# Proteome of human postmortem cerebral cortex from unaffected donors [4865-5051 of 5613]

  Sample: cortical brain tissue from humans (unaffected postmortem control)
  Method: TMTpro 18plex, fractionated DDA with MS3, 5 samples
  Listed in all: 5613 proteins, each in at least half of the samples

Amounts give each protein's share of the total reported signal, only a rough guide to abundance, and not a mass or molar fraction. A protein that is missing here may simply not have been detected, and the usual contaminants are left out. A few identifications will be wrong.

| Gene | Accession | Protein | Amount (ppm) |
| --- | --- | --- | --- |
| CACHD1 | Q5VU97 | VWFA and cache domain-containing protein 1 | 3 |
| SCD5 | Q86SK9 | Stearoyl-CoA desaturase 5 | 3 |
| GRK5 | P34947 | G protein-coupled receptor kinase 5 | 3 |
| KRT8/KRT7 | P05787 | Keratin, type II cytoskeletal 8 | 3 |
| APCS | P02743 | Serum amyloid P-component | 3 |
| SNW1 | Q13573 | SNW domain-containing protein 1 | 3 |
| MRPL44 | Q9H9J2 | Large ribosomal subunit protein mL44 | 3 |
| LGALS8 | O00214 | Galectin-8 | 3 |
| PPFIBP1 | Q86W92 | Liprin-beta-1 | 3 |
| PTPMT1 | Q8WUK0 | Phosphatidylglycerophosphatase and protein-tyrosine phosphatase 1 | 3 |
| TAB3 | Q8N5C8 | TGF-beta-activated kinase 1 and MAP3K7-binding protein 3 | 3 |
| CDKN2AIP | Q9NXV6 | CDKN2A-interacting protein | 3 |
| MUL1 | Q969V5 | Mitochondrial ubiquitin ligase activator of NFKB 1 | 3 |
| PNKP | Q96T60 | Bifunctional polynucleotide phosphatase/kinase | 3 |
| NYAP1 | Q6ZVC0 | Neuronal tyrosine-phosphorylated phosphoinositide-3-kinase adapter 1 | 3 |
| GMFG | O60234 | Glia maturation factor gamma | 3 |
| AFG1L | Q8WV93 | AFG1-like ATPase | 3 |
| CPEB4 | Q17RY0 | Cytoplasmic polyadenylation element-binding protein 4 | 3 |
| AMIGO1 | Q86WK6 | Amphoterin-induced protein 1 | 3 |
| SNN | O75324 | Stannin | 3 |
| RRM1 | P23921 | Ribonucleoside-diphosphate reductase large subunit | 3 |
| FBXO3 | Q9UK99 | F-box only protein 3 | 2.9 |
| FBLN5 | Q9UBX5 | Fibulin-5 | 2.9 |
| BIRC6 | Q9NR09 | Dual E2 ubiquitin-conjugating enzyme/E3 ubiquitin-protein ligase BIRC6 | 2.9 |
| NOCT | Q9UK39 | Nocturnin | 2.9 |
| SLC6A15 | Q9H2J7 | Sodium-dependent neutral amino acid transporter B(0)AT2 | 2.9 |
| SPP1 | P10451 | Osteopontin | 2.9 |
| FLRT2 | O43155 | Leucine-rich repeat transmembrane protein FLRT2 | 2.9 |
| GPR89B/GPR89A | P0CG08 | Golgi pH regulator B | 2.9 |
| TSC22D2 | O75157 | TSC22 domain family protein 2 | 2.9 |
| IL6ST | P40189 | Interleukin-6 receptor subunit beta | 2.9 |
| CTR9 | Q6PD62 | RNA polymerase-associated protein CTR9 homolog | 2.9 |
| MRPS6 | P82932 | Small ribosomal subunit protein bS6m | 2.9 |
| HPF1 | Q9NWY4 | Histone PARylation factor 1 | 2.9 |
| RBM22 | Q9NW64 | Pre-mRNA-splicing factor RBM22 | 2.9 |
| ELFN1 | P0C7U0 | Protein ELFN1 | 2.9 |
| LPGAT1 | Q92604 | Acyl-CoA:lysophosphatidylglycerol acyltransferase 1 | 2.9 |
| GEMIN5 | Q8TEQ6 | Gem-associated protein 5 | 2.9 |
| STX2 | P32856 | Syntaxin-2 | 2.9 |
| SZRD1 | Q7Z422 | SUZ RNA-binding domain-containing | 2.8 |
| HACE1 | Q8IYU2 | E3 ubiquitin-protein ligase HACE1 | 2.8 |
| ITGA2B | P08514 | Integrin alpha-IIb | 2.8 |
| FAM234A | Q9H0X4 | Protein FAM234A | 2.8 |
| CNPY4 | Q8N129 | Protein canopy homolog 4 | 2.8 |
| AMOT | Q4VCS5 | Angiomotin | 2.8 |
| IPO11 | Q9UI26 | Importin-11 | 2.8 |
| ASCC1 | Q8N9N2 | Activating signal cointegrator 1 complex subunit 1 | 2.8 |
| APLNR | P35414 | Apelin receptor | 2.8 |
| SDF4 | Q9BRK5 | 45 kDa calcium-binding protein | 2.8 |
| NUP160 | Q12769 | Nuclear pore complex protein Nup160 | 2.8 |
| PPP1R14B | Q96C90 | Protein phosphatase 1 regulatory subunit 14B | 2.8 |
| CABP1 | Q9NZU7 | Calcium-binding protein 1 | 2.8 |
| ISLR2 | Q6UXK2 | Immunoglobulin superfamily containing leucine-rich repeat protein 2 | 2.8 |
| POLR2C | P19387 | DNA-directed RNA polymerase II subunit RPB3 | 2.8 |
| ADCY8 | P40145 | Adenylate cyclase type 8 | 2.8 |
| SLC16A2 | P36021 | Monocarboxylate transporter 8 | 2.8 |
| CMC2 | Q9NRP2 | COX assembly mitochondrial protein 2 homolog | 2.8 |
| PLPP1 | O14494 | Phospholipid phosphatase 1 | 2.8 |
| PGLYRP2 | Q96PD5 | N-acetylmuramoyl-L-alanine amidase | 2.8 |
| GFM2 | Q969S9 | Ribosome-releasing factor 2, mitochondrial | 2.8 |
| ADGRB3 | O60242 | Adhesion G protein-coupled receptor B3 | 2.8 |
| ZSCAN18 | Q8TBC5 | Zinc finger and SCAN domain-containing protein 18 | 2.7 |
| ICA1L | Q8NDH6 | Islet cell autoantigen 1-like protein | 2.7 |
| YTHDC1 | Q96MU7 | YTH domain-containing protein 1 | 2.7 |
| LSP1 | P33241 | Lymphocyte-specific protein 1 | 2.7 |
| FUS | P35637 | RNA-binding protein FUS | 2.7 |
| IGLV3-21/IGLV3-9/IGLV3-12 | P80748 | Immunoglobulin lambda variable 3-21 | 2.7 |
| ACY3 | Q96HD9 | N-acyl-aromatic-L-amino acid amidohydrolase (carboxylate-forming) | 2.7 |
| ADGRA1 | Q86SQ6 | Adhesion G protein-coupled receptor A1 | 2.7 |
| MRPL50 | Q8N5N7 | Large ribosomal subunit protein mL50 | 2.7 |
| USP46 | P62068 | Ubiquitin carboxyl-terminal hydrolase 46 | 2.7 |
| MARCHF5 | Q9NX47 | E3 ubiquitin-protein ligase MARCHF5 | 2.7 |
| FRZB | Q92765 | Secreted frizzled-related protein 3 | 2.7 |
| PKP2 | Q99959 | Plakophilin-2 | 2.7 |
| GRIP1 | Q9Y3R0 | Glutamate receptor-interacting protein 1 | 2.6 |
| CRPPA | A4D126 | D-ribitol-5-phosphate cytidylyltransferase | 2.6 |
| ZC3H7B | Q9UGR2 | Zinc finger CCCH domain-containing protein 7B | 2.6 |
| EMILIN1/CYTIP/C6orf132/… | Q9Y6C2 | EMILIN-1 | 2.6 |
| ARHGEF17 | Q96PE2 | Rho guanine nucleotide exchange factor 17 | 2.6 |
| C1orf50 | Q9BV19 | Uncharacterized protein C1orf50 | 2.6 |
| MFGE8 | Q08431 | Lactadherin | 2.6 |
| VPS9D1 | Q9Y2B5 | VPS9 domain-containing protein 1 | 2.6 |
| PLEKHO1 | Q53GL0 | Pleckstrin homology domain-containing family O member 1 | 2.6 |
| SV2C | Q496J9 | Synaptic vesicle glycoprotein 2C | 2.6 |
| CAPRIN2 | Q6IMN6 | Caprin-2 | 2.6 |
| RABIF | P47224 | Guanine nucleotide exchange factor MSS4 | 2.6 |
| SAFB2 | Q14151 | Scaffold attachment factor B2 | 2.6 |
| SPATA33 | Q96N06 | Spermatogenesis-associated protein 33 | 2.6 |
| GAREM1 | Q9H706 | GRB2-associated and regulator of MAPK protein 1 | 2.6 |
| COPS7B | Q9H9Q2 | COP9 signalosome complex subunit 7b | 2.6 |
| TTYH2 | Q9BSA4 | Protein tweety homolog 2 | 2.6 |
| STX16 | O14662 | Syntaxin-16 | 2.6 |
| EFL1 | Q7Z2Z2 | Elongation factor-like GTPase 1 | 2.6 |
| CDC42EP1 | Q00587 | Cdc42 effector protein 1 | 2.5 |
| MDGA2 | Q7Z553 | MAM domain-containing glycosylphosphatidylinositol anchor protein 2 | 2.5 |
| MIOS | Q9NXC5 | GATOR2 complex protein MIOS | 2.5 |
| BUD31 | P41223 | Protein BUD31 homolog | 2.5 |
| SELENOH | Q8IZQ5 | Selenoprotein H | 2.5 |
| PPP4R3A/PPP4R3B | Q6IN85 | Serine/threonine-protein phosphatase 4 regulatory subunit 3A | 2.5 |
| YAP1 | P46937 | Transcriptional coactivator YAP1 | 2.5 |
| COG6 | Q9Y2V7 | Conserved oligomeric Golgi complex subunit 6 | 2.5 |
| PRPF3 | O43395 | U4/U6 small nuclear ribonucleoprotein Prp3 | 2.5 |
| UCKL1 | Q9NWZ5 | Uridine-cytidine kinase-like 1 | 2.5 |
| VSTM2A | Q8TAG5 | V-set and transmembrane domain-containing protein 2A | 2.5 |
| IGLON5 | A6NGN9 | IgLON family member 5 | 2.5 |
| PDIA5 | Q14554 | Protein disulfide-isomerase A5 | 2.5 |
| TBL2 | Q9Y4P3 | Transducin beta-like protein 2 | 2.5 |
| CDC26 | Q8NHZ8 | Anaphase-promoting complex subunit CDC26 | 2.5 |
| C2orf49 | Q9BVC5 | Ashwin | 2.5 |
| BAG4 | O95429 | BAG family molecular chaperone regulator 4 | 2.5 |
| LONRF2 | Q1L5Z9 | LON peptidase N-terminal domain and RING finger protein 2 | 2.5 |
| BLOC1S2 | Q6QNY1 | Biogenesis of lysosome-related organelles complex 1 subunit 2 | 2.5 |
| AAGAB | Q6PD74 | Alpha- and gamma-adaptin-binding protein p34 | 2.5 |
| MATN2 | O00339 | Matrilin-2 | 2.5 |
| DDX3Y | O15523 | ATP-dependent RNA helicase DDX3Y | 2.4 |
| FMNL1 | O95466 | Formin-like protein 1 | 2.4 |
| BNIP1 | Q12981 | Vesicle transport protein SEC20 | 2.4 |
| KCNJ6 | P48051 | G protein-activated inward rectifier potassium channel 2 | 2.4 |
| JAK1 | P23458 | Tyrosine-protein kinase JAK1 | 2.4 |
| CD163 | Q86VB7 | Scavenger receptor cysteine-rich type 1 protein M130 | 2.4 |
| TAOK3 | Q9H2K8 | Serine/threonine-protein kinase TAO3 | 2.4 |
| XK | P51811 | Endoplasmic reticulum membrane adapter protein XK | 2.4 |
| MRPL14 | Q6P1L8 | Large ribosomal subunit protein uL14m | 2.4 |
| EIF1B | O60739 | Eukaryotic translation initiation factor 1b | 2.4 |
| MKRN1/MKRN4P | Q9UHC7 | E3 ubiquitin-protein ligase makorin-1 | 2.4 |
| KCNJ3 | P48549 | G protein-activated inward rectifier potassium channel 1 | 2.4 |
| RRAGD | Q9NQL2 | Ras-related GTP-binding protein D | 2.4 |
| BTRC/FBXW11 | Q9Y297 | F-box/WD repeat-containing protein 1A | 2.4 |
| NMNAT3 | Q96T66 | Nicotinamide/nicotinic acid mononucleotide adenylyltransferase 3 | 2.4 |
| POLDIP3 | Q9BY77 | Polymerase delta-interacting protein 3 | 2.4 |
| ALG13 | Q9NP73 | UDP-N-acetylglucosamine transferase subunit ALG13 | 2.4 |
| SASH1 | O94885 | SAM and SH3 domain-containing protein 1 | 2.4 |
| SLC13A5 | Q86YT5 | Na(+)/citrate cotransporter | 2.3 |
| ESAM | Q96AP7 | Endothelial cell-selective adhesion molecule | 2.3 |
| DCAF6 | Q58WW2 | DDB1- and CUL4-associated factor 6 | 2.3 |
| CTTNBP2NL | Q9P2B4 | CTTNBP2 N-terminal-like protein | 2.3 |
| SF3B4 | Q15427 | Splicing factor 3B subunit 4 | 2.3 |
| PIP4P2 | Q8N4L2 | Type 2 phosphatidylinositol 4,5-bisphosphate 4-phosphatase | 2.3 |
| GK2 | Q14410 | Glycerol kinase 2 | 2.3 |
| GPR143 | P51810 | G-protein coupled receptor 143 | 2.3 |
| SLC6A9 | P48067 | Sodium- and chloride-dependent glycine transporter 1 | 2.3 |
| CAPN7 | Q9Y6W3 | Calpain-7 | 2.3 |
| IFIT3 | O14879 | Interferon-induced protein with tetratricopeptide repeats 3 | 2.3 |
| BLTP1 | Q2LD37 | Bridge-like lipid transfer protein family member 1 | 2.3 |
| MAP3K10 | Q02779 | Mitogen-activated protein kinase kinase kinase 10 | 2.3 |
| EVI2A | P22794 | Protein EVI2A | 2.3 |
| DNAAF10 | Q96MX6 | Dynein axonemal assembly factor 10 | 2.3 |
| TRAPPC1 | Q9Y5R8 | Trafficking protein particle complex subunit 1 | 2.3 |
| RAB34 | Q9BZG1 | Ras-related protein Rab-34 | 2.3 |
| MYBBP1A | Q9BQG0 | Myb-binding protein 1A | 2.3 |
| MRPL21 | Q7Z2W9 | Large ribosomal subunit protein bL21m | 2.3 |
| ANAPC1 | Q9H1A4 | Anaphase-promoting complex subunit 1 | 2.3 |
| CTBP2 | P56545 | C-terminal-binding protein 2 | 2.2 |
| VAMP4 | O75379 | Vesicle-associated membrane protein 4 | 2.2 |
| PPTC7 | Q8NI37 | Protein phosphatase PTC7 homolog | 2.2 |
| RHBDD2 | Q6NTF9 | Rhomboid domain-containing protein 2 | 2.2 |
| FER1L5 | A0AVI2 | Fer-1-like protein 5 | 2.2 |
| SERINC5 | Q86VE9 | Serine incorporator 5 | 2.2 |
| MIEF1 | Q9NQG6 | Mitochondrial dynamics protein MIEF1 | 2.2 |
| ARRB2 | P32121 | Beta-arrestin-2 | 2.2 |
| ANKRD34A | Q69YU3 | Ankyrin repeat domain-containing protein 34A | 2.2 |
| MRPL37 | Q9BZE1 | Large ribosomal subunit protein mL37 | 2.2 |
| HIKESHI | Q53FT3 | Protein Hikeshi | 2.2 |
| TTC38 | Q5R3I4 | Tetratricopeptide repeat protein 38 | 2.2 |
| TRIP12 | Q14669 | E3 ubiquitin-protein ligase TRIP12 | 2.2 |
| GNB1L | Q9BYB4 | Guanine nucleotide-binding protein subunit beta-like protein 1 | 2.2 |
| KCTD10 | Q9H3F6 | BTB/POZ domain-containing adapter for CUL3-mediated RhoA degradation protein 3 | 2.2 |
| UBP1 | Q9NZI7 | Upstream-binding protein 1 | 2.2 |
| SELENOI | Q9C0D9 | Ethanolaminephosphotransferase 1 | 2.1 |
| GALNS | P34059 | N-acetylgalactosamine-6-sulfatase | 2.1 |
| PYCARD | Q9ULZ3 | Apoptosis-associated speck-like protein containing a CARD | 2.1 |
| PHKA1 | P46020 | Phosphorylase b kinase regulatory subunit alpha, skeletal muscle isoform | 2.1 |
| HBZ | P02008 | Hemoglobin subunit zeta | 2.1 |
| YIPF3 | Q9GZM5 | Protein YIPF3 | 2.1 |
| ACE | P12821 | Angiotensin-converting enzyme | 2.1 |
| LINGO2 | Q7L985 | Leucine-rich repeat and immunoglobulin-like domain-containing nogo receptor-interacting protein 2 | 2.1 |
| HSPA14 | Q0VDF9 | Heat shock 70 kDa protein 14 | 2.1 |
| MCAT | Q8IVS2 | Malonyl-CoA-acyl carrier protein transacylase, mitochondrial | 2.1 |
| RAI14 | Q9P0K7 | Ankycorbin | 2.1 |
| GSDMD | P57764 | Gasdermin-D | 2.1 |
| FAS | P25445 | Tumor necrosis factor receptor superfamily member 6 | 2.1 |
| NUP54 | Q7Z3B4 | Nucleoporin p54 | 2.1 |
| IGKV1-5 | P01602 | Immunoglobulin kappa variable 1-5 | 2.1 |
| TMEM141 | Q96I45 | Transmembrane protein 141 | 2.1 |
| IGLV3-10 | A0A075B6K4 | Immunoglobulin lambda variable 3-10 | 2.1 |
| KBTBD3 | Q8NAB2 | Kelch repeat and BTB domain-containing protein 3 | 2.1 |
| NLRX1 | Q86UT6 | NLR family member X1 | 2.1 |